**Sus scrofa WDR48 – WD repeat-containing protein 48 [A0A5G2R3A9]**

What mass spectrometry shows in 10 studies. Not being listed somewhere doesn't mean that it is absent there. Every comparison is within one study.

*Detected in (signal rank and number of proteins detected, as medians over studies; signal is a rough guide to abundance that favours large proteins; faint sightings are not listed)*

* cerebral cortex	#1200 of 4600 (1 study)
* caudate nucleus	#1300 of 5100 (1 study)
* granulosa cells	#2400 of 4300 (1 study)
* anterior pituitary cells	#3000 of 6400 (1 study)
* lung	#2600 of 4600 (1 study)
* pancreatic ductal organoids	#3800 of 8300 (1 study)
* endometrium	#3000 of 5100 (1 study)
* pancreas	#3500 of 6500 (2 studies, 3300 to 3800)
* right atrium	#3500 of 5200 (1 study)
* lung	#3800 of 6100 (1 study)
* left ventricle	#3500 of 5000 (1 study)